**csgB – Minor curlin subunit in Escherichia coli**

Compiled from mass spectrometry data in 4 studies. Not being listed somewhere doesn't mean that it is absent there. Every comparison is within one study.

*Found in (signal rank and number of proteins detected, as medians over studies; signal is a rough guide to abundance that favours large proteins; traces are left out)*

• biofilm; rank 1200 of 2100 (2 studies, 870 to 1500)
• cultured cells; rank 1600 of 2500 (1 study)

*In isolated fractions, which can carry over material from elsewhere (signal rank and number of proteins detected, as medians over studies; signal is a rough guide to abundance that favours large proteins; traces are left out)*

• colony biofilm, outer membrane and extracellular matrix; rank 10 of 610 (1 study)

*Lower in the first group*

• TMN vs water control [biofilms of Escherichia coli strain Ec223]: 1.7-fold (n=4)